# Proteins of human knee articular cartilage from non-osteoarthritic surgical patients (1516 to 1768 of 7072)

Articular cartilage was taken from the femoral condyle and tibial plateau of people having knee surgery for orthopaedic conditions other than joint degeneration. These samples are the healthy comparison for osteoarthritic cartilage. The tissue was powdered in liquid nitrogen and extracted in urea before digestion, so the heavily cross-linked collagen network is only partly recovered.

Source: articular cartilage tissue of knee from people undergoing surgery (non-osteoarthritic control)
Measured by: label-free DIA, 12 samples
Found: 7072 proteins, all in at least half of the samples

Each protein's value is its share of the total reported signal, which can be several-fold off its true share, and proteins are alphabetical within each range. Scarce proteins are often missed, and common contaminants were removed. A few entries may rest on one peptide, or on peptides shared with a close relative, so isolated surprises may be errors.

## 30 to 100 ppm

| Gene name | Protein name |
| --- | --- |
| ACOT9 | Acyl-coenzyme A thioesterase 9, mitochondrial |
| ACYP2 | Acylphosphatase-2 |
| ADD1 | Alpha-adducin |
| AHCYL1 | S-adenosylhomocysteine hydrolase-like protein 1 |
| AHSA1 | Activator of 90 kDa heat shock protein ATPase homolog 1 |
| AK2 | Adenylate kinase 2, mitochondrial |
| ALDH1L1 | Cytosolic 10-formyltetrahydrofolate dehydrogenase |
| ALDH4A1 | Delta-1-pyrroline-5-carboxylate dehydrogenase, mitochondrial |
| ALG8 | Dolichyl pyrophosphate Glc1Man9GlcNAc2 alpha-1,3-glucosyltransferase |
| ALYREF | THO complex subunit 4 |
| ANKH | Mineralization regulator ANKH |
| AP2A2 | AP-2 complex subunit alpha-2 |
| AP3M1 | AP-3 complex subunit mu-1 |
| APBB1IP | Amyloid beta A4 precursor protein-binding family B member 1-interacting protein |
| APEH | Acylamino-acid-releasing enzyme |
| ARL2 | ADP-ribosylation factor-like protein 2 |
| ARPC1A | Actin-related protein 2/3 complex subunit 1A |
| ARPC5L | Actin-related protein 2/3 complex subunit 5-like protein |
| ARR3 | Arrestin-C |
| ATP6AP1 | V-type proton ATPase subunit S1 |
| BUB3 | Mitotic checkpoint protein BUB3 |
| BZW1 | eIF5-mimic protein 2 |
| C11orf54 | Ester hydrolase C11orf54 |
| C17orf58 | UPF0450 protein C17orf58 |
| C1QTNF3 | Complement C1q tumor necrosis factor-related protein 3 |
| CAB39 | Calcium-binding protein 39 |
| CAMP | Cathelicidin antimicrobial peptide |
| CAP2 | Adenylyl cyclase-associated protein 2 |
| CASQ1 | Calsequestrin-1 |
| CAV2 | Caveolin-2 |
| CBFB | Core-binding factor subunit beta |
| CBX1 | Chromobox protein homolog 1 |
| CBX3 | Chromobox protein homolog 3 |
| CCL14 | C-C motif chemokine 14 |
| CCN6 | Cellular communication network factor 6 |
| CCS | Copper chaperone for superoxide dismutase |
| CD34 | Hematopoietic progenitor cell antigen CD34 |
| CD58 | Lymphocyte function-associated antigen 3 |
| CD81 | CD81 antigen |
| CD82 | CD82 antigen |
| CD99 | CD99 antigen |
| CHMP2A | Charged multivesicular body protein 2a |
| CISD2 | CDGSH iron-sulfur domain-containing protein 2 |
| CLTB | Clathrin light chain B |
| CMA1 | Chymase |
| CMBL | Carboxymethylenebutenolidase homolog |
| CMPK1 | UMP-CMP kinase |
| COLGALT1 | Procollagen galactosyltransferase 1 |
| COLGALT2 | Procollagen galactosyltransferase 2 |
| COPE | Coatomer subunit epsilon |
| COPG1 | Coatomer subunit gamma-1 |
| COPS3 | COP9 signalosome complex subunit 3 |
| CPNE1 | Copine-1 |
| CSK | Tyrosine-protein kinase CSK |
| CSRP2 | Cysteine and glycine-rich protein 2 |
| CTBP1 | C-terminal-binding protein 1 |
| CTNNB1 | Catenin beta-1 |
| CUTA | Protein CutA |
| CYB5R1 | NADH-cytochrome b5 reductase 1 |
| CYBB | NADPH oxidase 2 |
| CYP20A1 | Cytochrome P450 20A1 |
| DAZAP1 | DAZ-associated protein 1 |
| DBN1 | Drebrin |
| DCTN1 | Dynactin subunit 1 |
| DHRS1 | Dehydrogenase/reductase SDR family member 1 |
| DNM2 | Dynamin-2 |
| DYNC1LI2 | Cytoplasmic dynein 1 light intermediate chain 2 |
| DYNLL1 | Dynein light chain 1, cytoplasmic |
| ECRG4 | Augurin |
| EIF2AK2 | Interferon-induced, double-stranded RNA-activated protein kinase |
| EIF2S1 | Eukaryotic translation initiation factor 2 subunit 1 |
| EIF3A | Eukaryotic translation initiation factor 3 subunit A |
| EIF3E | Eukaryotic translation initiation factor 3 subunit E |
| EIF3H | Eukaryotic translation initiation factor 3 subunit H |
| EIF3L | Eukaryotic translation initiation factor 3 subunit L |
| EIF5 | Eukaryotic translation initiation factor 5 |
| ELOB | Elongin-B |
| ERLIN1 | Erlin-1 |
| ERP44 | Endoplasmic reticulum resident protein 44 |
| FAM162A | Protein FAM162A |
| FAM98A | Protein FAM98A |
| FBLN5 | Fibulin-5 |
| FBP1 | Fructose-1,6-bisphosphatase 1 |
| FCN3 | Ficolin-3 |
| FERMT3 | Fermitin family homolog 3 |
| FN3KRP | Ketosamine-3-kinase |
| FTL | Ferritin light chain |
| FUNDC2 | FUN14 domain-containing protein 2 |
| GAA | Lysosomal alpha-glucosidase |
| GALE | UDP-glucose 4-epimerase |
| GGH | Gamma-glutamyl hydrolase |
| GMFG | Glia maturation factor gamma |
| GNAI1 | Guanine nucleotide-binding protein G(i) subunit alpha-1 |
| GPD1L | Glycerol-3-phosphate dehydrogenase 1-like protein |
| GPS1 | COP9 signalosome complex subunit 1 |
| H6PD | GDH/6PGL endoplasmic bifunctional protein |
| HACD3 | Very-long-chain (3R)-3-hydroxyacyl-CoA dehydratase 3 |
| HDGFL3 | Hepatoma-derived growth factor-related protein 3 |
| HEBP1 | Heme-binding protein 1 |
| HEXA | Beta-hexosaminidase subunit alpha |
| HGS | Hepatocyte growth factor-regulated tyrosine kinase substrate |
| HLA-C | HLA class I histocompatibility antigen, C alpha chain |
| HM13 | Signal peptide peptidase |
| HMOX2 | Heme oxygenase 2 |
| HNRNPDL | Heterogeneous nuclear ribonucleoprotein D-like |
| HNRNPUL2 | Heterogeneous nuclear ribonucleoprotein U-like protein 2 |
| HSD17B4 | Peroxisomal multifunctional enzyme type 2 |
| IARS2 | Isoleucine--tRNA ligase, mitochondrial |
| IDH3B | Isocitrate dehydrogenase [NAD] subunit beta, mitochondrial |
| IFI16 | Gamma-interferon-inducible protein 16 |
| IFITM5 | Interferon-induced transmembrane protein 5 |
| IGHV1-18 | Immunoglobulin heavy variable 1-18 |
| IGHV1-2 | Immunoglobulin heavy variable 1-2 |
| IGKV1-8 | Immunoglobulin kappa variable 1-8 |
| IGLV3-10 | Immunoglobulin lambda variable 3-10 |
| IGLV3-9 | Immunoglobulin lambda variable 3-9 |
| IMPA1 | Inositol monophosphatase 1 |
| IPO5 | Importin-5 |
| ISOC2 | Isochorismatase domain-containing protein 2 |
| IST1 | IST1 homolog |
| ITGA5 | Integrin alpha-5 |
| ITGA7 | Integrin alpha-7 |
| KIF5B | Kinesin-1 heavy chain |
| LIMS1 | LIM and senescent cell antigen-like-containing domain protein 1 |
| LSM4 | U6 snRNA-associated Sm-like protein LSm4 |
| LYPLA1 | Acyl-protein thioesterase 1 |
| MAP1LC3A | Microtubule-associated protein 1 light chain 3 alpha |
| MAP2K2 | Dual specificity mitogen-activated protein kinase kinase 2 |
| MAT2A | S-adenosylmethionine synthase isoform type-2 |
| ME2 | NAD-dependent malic enzyme, mitochondrial |
| MECP2 | Methyl-CpG-binding protein 2 |
| MGST2 | Microsomal glutathione S-transferase 2 |
| MMP14 | Matrix metalloproteinase-14 |
| MOGS | Mannosyl-oligosaccharide glucosidase |
| MPDU1 | Mannose-P-dolichol utilization defect 1 protein |
| MPST | 3-mercaptopyruvate sulfurtransferase |
| MSR1 | Macrophage scavenger receptor types I and II |
| MSRB2 | Methionine-R-sulfoxide reductase B2, mitochondrial |
| MTURN | Maturin |
| MXRA5 | Matrix-remodeling-associated protein 5 |
| MYL11 | Myosin regulatory light chain 11 |
| MYO1B | Unconventional myosin-Ib |
| MYOC | Myocilin |
| MYOF | Myoferlin |
| MYOM1 | Myomesin-1 |
| NDNF | Protein NDNF |
| NDUFA11 | NADH dehydrogenase [ubiquinone] 1 alpha subcomplex subunit 11 |
| NDUFA4L2 | NADH dehydrogenase [ubiquinone] 1 alpha subcomplex subunit 4-like 2 |
| NDUFB10 | NADH dehydrogenase [ubiquinone] 1 beta subcomplex subunit 10 |
| NEDD8 | Ubiquitin-like protein NEDD8 |
| NHP2 | H/ACA ribonucleoprotein complex subunit 2 |
| NIBAN2 | Protein Niban 2 |
| NIPSNAP1 | Protein NipSnap homolog 1 |
| NIT1 | Deaminated glutathione amidase |
| NNT | NAD(P) transhydrogenase, mitochondrial |
| NPC2 | NPC intracellular cholesterol transporter 2 |
| NPM3 | Nucleoplasmin-3 |
| NSF | Vesicle-fusing ATPase |
| NUDT5 | ADP-sugar pyrophosphatase |
| OGDH | 2-oxoglutarate dehydrogenase complex component E1 |
| OLFM1 | Noelin |
| OSTF1 | Osteoclast-stimulating factor 1 |
| PABPC4 | Polyadenylate-binding protein 4 |
| PALS2 | Protein PALS2 |
| PAPSS2 | Bifunctional 3'-phosphoadenosine 5'-phosphosulfate synthase 2 |
| PCCB | Propionyl-CoA carboxylase beta chain, mitochondrial |
| PCK2 | Phosphoenolpyruvate carboxykinase [GTP], mitochondrial |
| PDCD10 | Programmed cell death protein 10 |
| PDCD4 | Programmed cell death protein 4 |
| PDLIM5 | PDZ and LIM domain protein 5 |
| PFKM | ATP-dependent 6-phosphofructokinase, muscle type |
| PGM3 | Phosphoacetylglucosamine mutase |
| PHF5A | PHD finger-like domain-containing protein 5A |
| PIP4K2A | Phosphatidylinositol 5-phosphate 4-kinase type-2 alpha |
| PLOD2 | Procollagen-lysine,2-oxoglutarate 5-dioxygenase 2 |
| PMM2 | Phosphomannomutase 2 |
| PON3 | Serum paraoxonase/lactonase 3 |
| PPCS | Phosphopantothenate--cysteine ligase |
| PPM1F | Protein phosphatase 1F |
| PPP1CC | Serine/threonine-protein phosphatase PP1-gamma catalytic subunit |
| PPP1R7 | Protein phosphatase 1 regulatory subunit 7 |
| PRPS2 | Ribose-phosphate pyrophosphokinase 2 |
| PSMC3 | 26S proteasome regulatory subunit 6A |
| PSMD14 | 26S proteasome non-ATPase regulatory subunit 14 |
| PSMD3 | 26S proteasome non-ATPase regulatory subunit 3 |
| PSMD6 | 26S proteasome non-ATPase regulatory subunit 6 |
| PTGDS | Prostaglandin-H2 D-isomerase |
| PTGR2 | Prostaglandin reductase 2 |
| PVR | Poliovirus receptor |
| PZP | Pregnancy zone protein |
| QSOX1 | Sulfhydryl oxidase 1 |
| RAB5A | Ras-related protein Rab-5A |
| RAB5B | Ras-related protein Rab-5B |
| RABGGTA | Geranylgeranyl transferase type-2 subunit alpha |
| RALA | Ras-related protein Ral-A |
| RALB | Ras-related protein Ral-B |
| RARS1 | Arginine--tRNA ligase, cytoplasmic |
| RECQL | ATP-dependent DNA helicase Q1 |
| RHCE | Blood group Rh(CE) polypeptide |
| RHOG | Rho-related GTP-binding protein RhoG |
| RO60 | RNA-binding protein RO60 |
| RPA1 | Replication protein A 70 kDa DNA-binding subunit |
| RPL37A | Large ribosomal subunit protein eL43 |
| RPS17 | Small ribosomal subunit protein eS17 |
| RRAS | Ras-related protein R-Ras |
| SACM1L | Phosphatidylinositol-3-phosphatase SAC1 |
| SAMM50 | Sorting and assembly machinery component 50 homolog |
| SAR1B | Small COPII coat GTPase SAR1B |
| SARNP | SAP domain-containing ribonucleoprotein |
| SCAMP4 | Secretory carrier-associated membrane protein 4 |
| SDHC | Succinate dehydrogenase cytochrome b560 subunit, mitochondrial |
| SDHD | Succinate dehydrogenase [ubiquinone] cytochrome b small subunit, mitochondrial |
| SEC11A | Signal peptidase complex catalytic subunit SEC11A |
| SEC23A | Protein transport protein Sec23A |
| SEMA3D | Semaphorin-3D |
| SERBP1 | SERPINE1 mRNA-binding protein 1 |
| SH3GLB1 | Endophilin-B1 |
| SHMT2 | Serine hydroxymethyltransferase, mitochondrial |
| SHROOM4 | Protein Shroom4 |
| SLC1A5 | Neutral amino acid transporter B(0) |
| SLC25A24 | Mitochondrial adenyl nucleotide antiporter SLC25A24 |
| SMPD3 | Sphingomyelin phosphodiesterase 3 |
| SPON2 | Spondin-2 |
| STMN1 | Stathmin |
| STXBP3 | Syntaxin-binding protein 3 |
| SULF2 | Extracellular sulfatase Sulf-2 |
| SUMO2 | Small ubiquitin-related modifier 2 |
| SYNGR2 | Synaptogyrin-2 |
| TARDBP | TAR DNA-binding protein 43 |
| TARS1 | Threonine--tRNA ligase 1, cytoplasmic |
| TBCB | Tubulin-folding cofactor B |
| TBP | TATA-box-binding protein |
| TFG | Protein TFG |
| TMEM14C | Transmembrane protein 14C |
| TMEM33 | Transmembrane protein 33 |
| TOMM70 | Mitochondrial import receptor subunit TOM70 |
| TRAPPC3 | Trafficking protein particle complex subunit 3 |
| TSNAX | Translin-associated protein X |
| TST | Thiosulfate sulfurtransferase |
| TUBA1A | Tubulin alpha-1A chain |
| TXNDC17 | Thioredoxin domain-containing protein 17 |
| UAP1 | UDP-N-acetylhexosamine pyrophosphorylase |
| UBE2K | Ubiquitin-conjugating enzyme E2 K |
| UGGT1 | UDP-glucose:glycoprotein glucosyltransferase 1 |
| UROD | Uroporphyrinogen decarboxylase |
| USO1 | General vesicular transport factor p115 |
| USP14 | Ubiquitin carboxyl-terminal hydrolase 14 |
| USP5 | Ubiquitin carboxyl-terminal hydrolase 5 |
| VAMP3 | Vesicle-associated membrane protein 3 |
| VCAM1 | Vascular cell adhesion protein 1 |
| VKORC1 | Vitamin K epoxide reductase complex subunit 1 |
| VPS29 | Vacuolar protein sorting-associated protein 29 |
| YIPF5 | Protein YIPF5 |